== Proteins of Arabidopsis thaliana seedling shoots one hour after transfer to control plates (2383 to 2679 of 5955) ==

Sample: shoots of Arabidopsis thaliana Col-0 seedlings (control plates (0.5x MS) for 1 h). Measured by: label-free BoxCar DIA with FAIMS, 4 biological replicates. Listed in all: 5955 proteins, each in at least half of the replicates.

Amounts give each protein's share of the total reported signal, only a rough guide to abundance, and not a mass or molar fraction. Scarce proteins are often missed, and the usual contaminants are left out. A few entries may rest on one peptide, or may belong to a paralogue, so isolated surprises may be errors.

2383. AT4G29520.1 (nucleophosmin) [42 ppm]
2384. CuAOgamma1 (Amine oxidase [copper-containing] gamma 1) [41 ppm]
2385. HEMA1 (Glutamyl-tRNA reductase 1, chloroplastic) [41 ppm]
2386. CYC1-2 (Cytochrome c1 2, heme protein, mitochondrial) [41 ppm]
2387. LPR2 (Multicopper oxidase LPR2) [41 ppm]
2388. CYT1 (Mannose-1-phosphate guanylyltransferase 1) [41 ppm]
2389. AT3G33530 (Transducin family protein / WD-40 repeat family protein) [41 ppm]
2390. RPP8 (Disease resistance protein RPP8) [41 ppm]
2391. AT1G75360 (transmembrane protein) [41 ppm]
2392. SBP2 (Selenium-binding protein 2) [41 ppm]
2393. KOC1 (Protein KINASE OF THE OUTER CHLOROPLAST MEMBRANE 1) [41 ppm]
2394. MFL1 (Protein MITOFERRINLIKE 1, chloroplastic) [41 ppm]
2395. At5g65750 (2-oxoglutarate dehydrogenase%2C E1 component) [41 ppm]
2396. TAT (Tyrosine aminotransferase) [41 ppm]
2397. CFIS2 (Pre-mRNA cleavage factor Im 25 kDa subunit 2) [41 ppm]
2398. PP2A4 (Serine/threonine-protein phosphatase PP2A-4 catalytic subunit) [41 ppm]
2399. PER21 (Peroxidase 21) [41 ppm]
2400. CYC1-1 (Cytochrome c1 1, heme protein, mitochondrial) [41 ppm]
2401. RH6 (DEAD-box ATP-dependent RNA helicase 6) [41 ppm]
2402. AT5G43460.1 (HR-like lesion-inducing protein-like protein) [41 ppm]
2403. AT5G17530 (phosphoglucosamine mutase family protein) [41 ppm]
2404. HOP3 (Hsp70-Hsp90 organizing protein 3) [41 ppm]
2405. ORP4B (Oxysterol-binding protein-related protein 4B) [41 ppm]
2406. HEMA2 (Glutamyl-tRNA reductase 2, chloroplastic) [41 ppm]
2407. ECR (Very-long-chain enoyl-CoA reductase) [41 ppm]
2408. AT5G19290.1 (alpha/beta-Hydrolases superfamily protein) [41 ppm]
2409. AT1G66070 (Translation initiation factor eIF3 subunit) [41 ppm]
2410. RABE1D (Ras-related protein RABE1d) [41 ppm]
2411. CYP51G1 (Sterol 14-demethylase) [40 ppm]
2412. At1g27020 (plant/protein) [40 ppm]
2413. VTI12 (Vesicle transport v-SNARE 12) [40 ppm]
2414. MES14 (Putative methylesterase 14, chloroplastic) [40 ppm]
2415. CDKF-1 (Cyclin-dependent kinase F-1) [40 ppm]
2416. FAD-OXR (Berberine bridge enzyme-like 22) [40 ppm]
2417. ACBP6 (Acyl-CoA-binding domain-containing protein 6) [40 ppm]
2418. AT5G58100 (transmembrane protein) [40 ppm]
2419. At3g22520 (spindle assembly abnormal protein) [40 ppm]
2420. ABCB21 (ABC transporter B family member 21) [40 ppm]
2421. CINV2 (Alkaline/neutral invertase CINV2) [40 ppm]
2422. At5g08300 (Succinate--CoA ligase [ADP-forming] subunit alpha-1, mitochondrial) [40 ppm]
2423. UGE3 (Bifunctional UDP-glucose 4-epimerase and UDP-xylose 4-epimerase 3) [40 ppm]
2424. XK2 (Xylulose kinase 2) [40 ppm]
2425. ARGAH1 (Arginase 1, mitochondrial) [40 ppm]
2426. VIP2 (Probable NOT transcription complex subunit VIP2) [40 ppm]
2427. FRO1 (NADH dehydrogenase [ubiquinone] iron-sulfur protein 4, mitochondrial) [40 ppm]
2428. PAP10 (Purple acid phosphatase 10) [40 ppm]
2429. At4g26870 (Aspartate--tRNA ligase 1, cytoplasmic) [40 ppm]
2430. PI4KG1 (Phosphatidylinositol 4-kinase gamma 1) [40 ppm]
2431. AT3G13800 (Metallo-hydrolase/oxidoreductase superfamily protein) [40 ppm]
2432. AT1G09480 (NAD(P)-binding Rossmann-fold superfamily protein) [40 ppm]
2433. TMN2 (Transmembrane 9 superfamily member 2) [40 ppm]
2434. At1g71810 (Uncharacterized aarF domain-containing protein kinase At1g71810, chloroplastic) [40 ppm]
2435. CRK10 (Cysteine-rich receptor-like protein kinase 10) [40 ppm]
2436. At1g15730 (Cobalamin biosynthesis CobW-like protein) [40 ppm]
2437. NUDT3 (Nudix hydrolase 3) [40 ppm]
2438. TGD1 (Protein TRIGALACTOSYLDIACYLGLYCEROL 1, chloroplastic) [40 ppm]
2439. SBT3.13 (Subtilisin-like protease SBT3.13) [40 ppm]
2440. DRG3 (Developmentally-regulated G-protein 3) [40 ppm]
2441. AT3G60910 (S-adenosyl-L-methionine-dependent methyltransferases superfamily protein) [40 ppm]
2442. At2g01630 (Glucan endo-1,3-beta-glucosidase 3) [40 ppm]
2443. CPK33 (Calcium-dependent protein kinase 33) [40 ppm]
2444. ABC1K1 (Protein ACTIVITY OF BC1 COMPLEX KINASE 1, chloroplastic) [40 ppm]
2445. AGM1 (Arabinogalactan O-methyltransferase 1) [40 ppm]
2446. GWD1 (Alpha-glucan water dikinase 1, chloroplastic) [39 ppm]
2447. PEX11D (Peroxisomal membrane protein 11D) [39 ppm]
2448. AT5G18760 (RING/U-box superfamily protein) [39 ppm]
2449. PFP-BETA1 (Pyrophosphate--fructose 6-phosphate 1-phosphotransferase subunit beta 1) [39 ppm]
2450. At3g54130 (Ataxin-3 homolog) [39 ppm]
2451. At3g03100 (Probable NADH dehydrogenase [ubiquinone] 1 alpha subcomplex subunit 12) [39 ppm]
2452. At3g25545 (trigger factor) [39 ppm]
2453. At1g23100 (GroES-like family protein) [39 ppm]
2454. MES10 (Methylesterase 10) [39 ppm]
2455. PME17 (Probable pectinesterase/pectinesterase inhibitor 17) [39 ppm]
2456. CLH1 (Chlorophyllase-1) [39 ppm]
2457. At2g33220 (NADH dehydrogenase [ubiquinone] 1 alpha subcomplex subunit 13-B) [39 ppm]
2458. At3g15980 (Coatomer subunit beta'-3) [39 ppm]
2459. LUT2 (Lycopene epsilon cyclase, chloroplastic) [39 ppm]
2460. LSMT-L ([Fructose-bisphosphate aldolase]-lysine N-methyltransferase, chloroplastic) [39 ppm]
2461. STR2 (Thiosulfate/3-mercaptopyruvate sulfurtransferase 2) [39 ppm]
2462. At2g37240 (Thioredoxin-like protein AAED1, chloroplastic) [39 ppm]
2463. At4g16535 (leukocyte receptor cluster-like protein) [39 ppm]
2464. AT2G04520 (Nucleic acid-binding%2C OB-fold-like protein) [39 ppm]
2465. LPEAT1 (Lysophospholipid acyltransferase LPEAT1) [39 ppm]
2466. DIR6 (Dirigent protein 6) [39 ppm]
2467. TOL3 (TOM1-like protein 3) [39 ppm]
2468. ISPF (2-C-methyl-D-erythritol 2,4-cyclodiphosphate synthase, chloroplastic) [39 ppm]
2469. AT1G02020 (nitroreductase family protein) [39 ppm]
2470. NTR2 (Thioredoxin reductase 2) [39 ppm]
2471. BFRUCT3 (Acid beta-fructofuranosidase 3, vacuolar) [39 ppm]
2472. NFYC9 (Nuclear transcription factor Y subunit C-9) [39 ppm]
2473. ACA8 (Calcium-transporting ATPase 8, plasma membrane-type) [39 ppm]
2474. BETAA-AD (Beta-adaptin-like protein A) [39 ppm]
2475. At5g11340 (Acyl-CoA N-acyltransferases (NAT) superfamily protein) [39 ppm]
2476. At1g51060/At4g27230/RAT5 (Probable histone H2A.1) [39 ppm]
2477. ARASP (Membrane metalloprotease ARASP, chloroplastic) [39 ppm]
2478. PEX11C (Peroxisomal membrane protein 11C) [39 ppm]
2479. NAA10 (N-terminal acetyltransferase A complex catalytic subunit NAA10) [39 ppm]
2480. AT5G35430.1 (Tetratricopeptide repeat (TPR)-like superfamily protein) [39 ppm]
2481. At2g20760 (Clathrin light chain 1) [39 ppm]
2482. GYRA (DNA gyrase subunit A, chloroplastic/mitochondrial) [39 ppm]
2483. At5g27450 (Mevalonate kinase) [39 ppm]
2484. AT4G24100 (Protein kinase superfamily protein) [38 ppm]
2485. MO1 (Monooxygenase 1) [38 ppm]
2486. At5g11280 (tail fiber) [38 ppm]
2487. CWINV1 (Beta-fructofuranosidase, insoluble isoenzyme CWINV1) [38 ppm]
2488. At1g48610 (Putative DNA-binding protein At1g48610) [38 ppm]
2489. At1g05350 (Ubiquitin-like modifier-activating enzyme 5) [38 ppm]
2490. AT1G36390.1 (Co-chaperone GrpE family protein) [38 ppm]
2491. AT1G19140.1 (ubiquinone biosynthesis COQ9-like protein) [38 ppm]
2492. FER (Receptor-like protein kinase FERONIA) [38 ppm]
2493. OEP64 (Outer envelope protein 64, chloroplastic) [38 ppm]
2494. At5g02160 (transmembrane protein) [38 ppm]
2495. AT5G44000 (Glutathione S-transferase family protein) [38 ppm]
2496. At5g21105 (Plant L-ascorbate oxidase) [38 ppm]
2497. PAS2 (Very-long-chain (3R)-3-hydroxyacyl-CoA dehydratase PASTICCINO 2) [38 ppm]
2498. SCPL34 (Serine carboxypeptidase-like 34) [38 ppm]
2499. CHLG (Chlorophyll synthase, chloroplastic) [38 ppm]
2500. HOP2 (Hsp70-Hsp90 organizing protein 2) [38 ppm]
2501. AT1G04530.1 (Tetratricopeptide repeat (TPR)-like superfamily protein) [38 ppm]
2502. At3g12345 (FKBP-type peptidyl-prolyl cis-trans isomerase) [38 ppm]
2503. At1g60000 (RNA-binding (RRM/RBD/RNP motifs) family protein) [38 ppm]
2504. AVP1 (Pyrophosphate-energized vacuolar membrane proton pump 1) [38 ppm]
2505. LOG8 (Cytokinin riboside 5'-monophosphate phosphoribohydrolase LOG8) [38 ppm]
2506. ISPH (4-hydroxy-3-methylbut-2-enyl diphosphate reductase, chloroplastic) [38 ppm]
2507. AT3G46270 (receptor protein kinase-like protein) [38 ppm]
2508. HST (Homogentisate solanesyltransferase, chloroplastic) [38 ppm]
2509. LACS8 (Long chain acyl-CoA synthetase 8) [38 ppm]
2510. At4g13720 (Inosine triphosphate pyrophosphatase) [38 ppm]
2511. NIFU5 (NifU-like protein 5, mitochondrial) [38 ppm]
2512. SOT11 (Cytosolic sulfotransferase 11) [38 ppm]
2513. BAM2 (Beta-amylase 2, chloroplastic) [38 ppm]
2514. AT5G35180 (ENHANCED DISEASE RESISTANCE protein (DUF1336)) [38 ppm]
2515. PUX8 (Plant UBX domain-containing protein 8) [38 ppm]
2516. PLR1 (Pyridoxal reductase, chloroplastic) [38 ppm]
2517. ACA10 (Calcium-transporting ATPase 10, plasma membrane-type) [38 ppm]
2518. At1g66130 (NAD(P)-binding Rossmann-fold superfamily protein) [38 ppm]
2519. IMPA1 (Importin subunit alpha-1) [38 ppm]
2520. At3g02420 (dihydroflavonol 4-reductase/flavanone protein) [38 ppm]
2521. MAP1B (Methionine aminopeptidase 1B, chloroplastic) [38 ppm]
2522. RHM3 (Trifunctional UDP-glucose 4,6-dehydratase/UDP-4-keto-6-deoxy-D-glucose 3,5-epimerase/UDP-4-keto-L-rhamnose-reductase RHM3) [38 ppm]
2523. LACS3 (Long chain acyl-CoA synthetase 3) [38 ppm]
2524. At4g17830 (Acetylornithine deacetylase) [38 ppm]
2525. At3g10020 (plant/protein) [37 ppm]
2526. At1g36320 (Uncharacterized protein) [37 ppm]
2527. PBB2 (Proteasome subunit beta type-7-B) [37 ppm]
2528. DIR21/DIR17/DIR2 (Dirigent protein 21) [37 ppm]
2529. TSB1 (Tryptophan synthase beta chain 1, chloroplastic) [37 ppm]
2530. SEOB (Protein SIEVE ELEMENT OCCLUSION B) [37 ppm]
2531. AUX1 (Auxin transporter protein 1) [37 ppm]
2532. AT3G61820.1 (Eukaryotic aspartyl protease family protein) [37 ppm]
2533. LEA7 (Late embryogenesis abundant protein 7) [37 ppm]
2534. MORF1 (Multiple organellar RNA editing factor 1, mitochondrial) [37 ppm]
2535. CRRSP55 (Cysteine-rich repeat secretory protein 55) [37 ppm]
2536. SUC1 (Sucrose transport protein SUC1) [37 ppm]
2537. ALY2 (THO complex subunit 4B) [37 ppm]
2538. OSCA1 (Hyperosmolality-gated Ca2+ permeable channel 1.1) [37 ppm]
2539. ASP3 (Aspartate aminotransferase 3, chloroplastic) [37 ppm]
2540. UGT85A7 (UDP-glycosyltransferase 85A7) [37 ppm]
2541. At3g05180 (GDSL esterase/lipase At3g05180) [37 ppm]
2542. TRX5 (Thioredoxin H5) [37 ppm]
2543. FIS1A (Mitochondrial fission 1 protein A) [37 ppm]
2544. At3g24190 (Protein kinase superfamily protein) [37 ppm]
2545. P2 (NADP-dependent alkenal double bond reductase P2) [37 ppm]
2546. DJA6 (Chaperone protein dnaJ A6, chloroplastic) [37 ppm]
2547. At1g29470 (Probable methyltransferase PMT24) [37 ppm]
2548. At2g26730 (Probable inactive receptor kinase At2g26730) [37 ppm]
2549. At1g14890 (Plant invertase/pectin methylesterase inhibitor superfamily protein) [37 ppm]
2550. SWEET11 (Bidirectional sugar transporter SWEET11) [37 ppm]
2551. ndhC (NAD(P)H-quinone oxidoreductase subunit 3, chloroplastic) [36 ppm]
2552. GRF5 (14-3-3-like protein GF14 upsilon) [36 ppm]
2553. PLP1 (Patatin-like protein 1) [36 ppm]
2554. At1g04430 (Probable methyltransferase PMT8) [36 ppm]
2555. NRPA2 (DNA-directed RNA polymerase I subunit 2) [36 ppm]
2556. RPL13 (Large ribosomal subunit protein uL13c) [36 ppm]
2557. KDSA2 (2-dehydro-3-deoxyphosphooctonate aldolase 2) [36 ppm]
2558. DRG1 (Developmentally-regulated G-protein 1) [36 ppm]
2559. RPL19B (Large ribosomal subunit protein eL19z) [36 ppm]
2560. At5g42570 (B-cell receptor-associated 31-like protein) [36 ppm]
2561. TATB (Sec-independent protein translocase protein TATB, chloroplastic) [36 ppm]
2562. AARE (Acylamino-acid-releasing enzyme) [36 ppm]
2563. B''EPSILON (Probable serine/threonine protein phosphatase 2A regulatory subunit B''epsilon) [36 ppm]
2564. QPT (Nicotinate-nucleotide pyrophosphorylase [carboxylating], chloroplastic) [36 ppm]
2565. AT5G42150.1 (Glutathione S-transferase family protein) [36 ppm]
2566. RPP0C (Large ribosomal subunit protein uL10x) [36 ppm]
2567. AT4G36195 (Serine carboxypeptidase S28 family protein) [36 ppm]
2568. RABE1A (Ras-related protein RABE1a) [36 ppm]
2569. SERK5 (Somatic embryogenesis receptor kinase 5) [36 ppm]
2570. rpl33 (Large ribosomal subunit protein bL33c) [36 ppm]
2571. At3g49470 (Nascent polypeptide-associated complex subunit alpha-like protein 2) [36 ppm]
2572. PXG3 (Probable peroxygenase 3) [36 ppm]
2573. AT3G05900 (neurofilament protein-like protein) [36 ppm]
2574. ACLA-3 (ATP-citrate synthase alpha chain protein 3) [36 ppm]
2575. CRR6 (Protein CHLORORESPIRATORY REDUCTION 6, chloroplastic) [36 ppm]
2576. SDH2-2 (Succinate dehydrogenase [ubiquinone] iron-sulfur subunit 2, mitochondrial) [36 ppm]
2577. SPK1 (Guanine nucleotide exchange factor SPIKE 1) [36 ppm]
2578. JMJ24 (E3 ubiquitin-protein ligase JMJ24) [36 ppm]
2579. PPA1 (Soluble inorganic pyrophosphatase 1) [36 ppm]
2580. PAL3 (Phenylalanine ammonia-lyase 3) [36 ppm]
2581. PUR3 (Phosphoribosylglycinamide formyltransferase, chloroplastic) [36 ppm]
2582. SEC23C (Protein transport protein SEC23 C) [36 ppm]
2583. CALS10 (Callose synthase 10) [36 ppm]
2584. At2g02590 (small multi-drug export protein) [36 ppm]
2585. At4g24330 (At4g24330) [36 ppm]
2586. FOLD4 (Bifunctional protein FolD 4, chloroplastic) [36 ppm]
2587. HISN2 (Histidine biosynthesis bifunctional protein hisIE, chloroplastic) [36 ppm]
2588. GAMMACAL1 (Gamma carbonic anhydrase-like 1, mitochondrial) [36 ppm]
2589. AIG2B (Protein AIG2 B) [36 ppm]
2590. ALDH3H1 (Aldehyde dehydrogenase family 3 member H1) [36 ppm]
2591. DPL1 (Sphingosine-1-phosphate lyase) [35 ppm]
2592. AHASS2 (Acetolactate synthase small subunit 2, chloroplastic) [35 ppm]
2593. AT3G11930 (Adenine nucleotide alpha hydrolases-like superfamily protein) [35 ppm]
2594. IMPA4 (Importin subunit alpha-4) [35 ppm]
2595. HIR1 (Hypersensitive-induced response protein 1) [35 ppm]
2596. ISU1 (Iron-sulfur cluster assembly protein 1) [35 ppm]
2597. NOP5-1 (Probable nucleolar protein 5-1) [35 ppm]
2598. RDL2 (Probable cysteine protease RDL2) [35 ppm]
2599. At2g25970 (KH domain-containing protein) [35 ppm]
2600. ATAB2 (Protein TAB2 homolog, chloroplastic) [35 ppm]
2601. At3g01520 (Universal stress protein A-like protein) [35 ppm]
2602. At2g44230 (At2g44230/F4I1.4) [35 ppm]
2603. VRN1 (B3 domain-containing transcription factor VRN1) [35 ppm]
2604. PUR7 (Phosphoribosylaminoimidazole-succinocarboxamide synthase, chloroplastic) [35 ppm]
2605. SBT2.5/SBT2.6 (Subtilisin-like protease SBT2.5) [35 ppm]
2606. VPS34 (Phosphatidylinositol 3-kinase VPS34) [35 ppm]
2607. At5g19140 (aluminum induced protein with YGL and LRDR motifs) [35 ppm]
2608. At3g03160 (B-cell receptor-associated-like protein) [35 ppm]
2609. RH26 (DEAD-box ATP-dependent RNA helicase 26) [35 ppm]
2610. KLCR1 (Protein KINESIN LIGHT CHAIN-RELATED 1) [35 ppm]
2611. TOM2AH2 (Tetraspanin-18) [35 ppm]
2612. At2g33845 (Nucleic acid-binding%2C OB-fold-like protein) [35 ppm]
2613. AT1G63830 (PLAC8 family protein) [35 ppm]
2614. AT4G33360 (NAD(P)-binding Rossmann-fold superfamily protein) [35 ppm]
2615. CYP28 (Peptidyl-prolyl cis-trans isomerase CYP28, chloroplastic) [35 ppm]
2616. APG3 (Peptide chain release factor APG3, chloroplastic) [35 ppm]
2617. IMPL1 (Phosphatase IMPL1, chloroplastic) [35 ppm]
2618. MGD1 (Monogalactosyldiacylglycerol synthase 1, chloroplastic) [35 ppm]
2619. RPL19C (Large ribosomal subunit protein eL19y) [35 ppm]
2620. At3g62360 (Carbohydrate-binding-like fold) [35 ppm]
2621. S-ACP-DES5 (Stearoyl-[acyl-carrier-protein] 9-desaturase 5, chloroplastic) [35 ppm]
2622. YSL6 (Probable metal-nicotianamine transporter YSL6) [35 ppm]
2623. PDV2 (Plastid division protein PDV2) [35 ppm]
2624. KIN10 (SNF1-related protein kinase catalytic subunit alpha KIN10) [35 ppm]
2625. JAL33 (Jacalin-related lectin 33) [35 ppm]
2626. AGD9 (Probable ADP-ribosylation factor GTPase-activating protein AGD9) [35 ppm]
2627. YIP4B (Protein YIP4b) [35 ppm]
2628. NMT3 (Phosphoethanolamine N-methyltransferase 3) [35 ppm]
2629. RAD23B (Ubiquitin receptor RAD23b) [35 ppm]
2630. EXLA1 (Expansin-like A1) [35 ppm]
2631. OMR1 (Threonine dehydratase biosynthetic, chloroplastic) [35 ppm]
2632. LTPG6 (Non-specific lipid transfer protein GPI-anchored 6) [35 ppm]
2633. ABCI8 (Iron-sulfur cluster assembly SufBD family protein ABCI8, chloroplastic) [35 ppm]
2634. RPS19C (Small ribosomal subunit protein eS19x) [35 ppm]
2635. VPS3 (Vacuolar sorting protein 3) [35 ppm]
2636. MPC4 (Mitochondrial pyruvate carrier 4) [35 ppm]
2637. E1-BETA-2 (Pyruvate dehydrogenase E1 component subunit beta-3, chloroplastic) [35 ppm]
2638. AT3G18035.1 (winged-helix DNA-binding transcription factor family protein) [35 ppm]
2639. At1g19130 (RmlC-like jelly roll fold protein) [35 ppm]
2640. At1g60990 (Putative transferase At1g60990, chloroplastic) [35 ppm]
2641. SUR1 (S-alkyl-thiohydroximate lyase SUR1) [35 ppm]
2642. At4g37920 (Uncharacterized protein At4g37920) [35 ppm]
2643. HOL1 (Thiocyanate methyltransferase 1) [35 ppm]
2644. At1g71840 (transducin family protein / WD-40 repeat family protein) [35 ppm]
2645. CHUP1 (Protein CHUP1, chloroplastic) [35 ppm]
2646. OEP80 (Outer envelope protein 80, chloroplastic) [35 ppm]
2647. UROS (Uroporphyrinogen-III synthase, chloroplastic) [35 ppm]
2648. ALDH10A8 (Aminoaldehyde dehydrogenase ALDH10A8, chloroplastic) [35 ppm]
2649. AT5G63620.1 (GroES-like zinc-binding alcohol dehydrogenase family protein) [35 ppm]
2650. At5g24460 (RING-H2 zinc finger protein) [35 ppm]
2651. ANTR1 (Sodium-dependent phosphate transport protein 1, chloroplastic) [34 ppm]
2652. At2g27260 (Late embryogenesis abundant (LEA) hydroxyproline-rich glycoprotein family) [34 ppm]
2653. KDSA1 (2-dehydro-3-deoxyphosphooctonate aldolase 1) [34 ppm]
2654. AT1G55160 (WAS/WASL-interacting family protein) [34 ppm]
2655. RPN9B (26S proteasome non-ATPase regulatory subunit 13 homolog B) [34 ppm]
2656. CRT3 (Calreticulin-3) [34 ppm]
2657. VPS54 (Vacuolar protein sorting-associated protein 54, chloroplastic) [34 ppm]
2658. At1g47710 (Serpin-ZX) [34 ppm]
2659. At5g16400 (Thioredoxin F2, chloroplastic) [34 ppm]
2660. At1g23180 (ARM repeat superfamily protein) [34 ppm]
2661. ABCI6 (ABC transporter I family member 6, chloroplastic) [34 ppm]
2662. TMK3 (Receptor-like kinase TMK3) [34 ppm]
2663. 3BETAHSD/D2 (3beta-hydroxysteroid-dehydrogenase/decarboxylase isoform 2) [34 ppm]
2664. AT4G23470 (PLAC8 family protein) [34 ppm]
2665. SSU3 (3-isopropylmalate dehydratase small subunit 3) [34 ppm]
2666. KIN14B (Kinesin-like protein KIN-14B) [34 ppm]
2667. GBF1 (G-box-binding factor 1) [34 ppm]
2668. RPS15A (Small ribosomal subunit protein uS19u) [34 ppm]
2669. VHA-G1 (V-type proton ATPase subunit G1) [34 ppm]
2670. UGT72B1 (UDP-glycosyltransferase 72B1) [34 ppm]
2671. AT5G24165 ((thale cress) hypothetical protein) [34 ppm]
2672. At2g45060 (alanine-tRNA ligase) [34 ppm]
2673. SPA1 (Protein SUPPRESSOR OF PHYA-105 1) [34 ppm]
2674. AT3G23700.1 (Nucleic acid-binding proteins superfamily) [34 ppm]
2675. AT4G15020.1 (hAT transposon superfamily) [34 ppm]
2676. RIN4 (RPM1-interacting protein 4) [34 ppm]
2677. VPS25 (Vacuolar protein sorting-associated protein 25) [34 ppm]
2678. At5g47190 (Large ribosomal subunit protein bL19cy) [34 ppm]
2679. At3g19340 (aminopeptidase (DUF3754)) [34 ppm]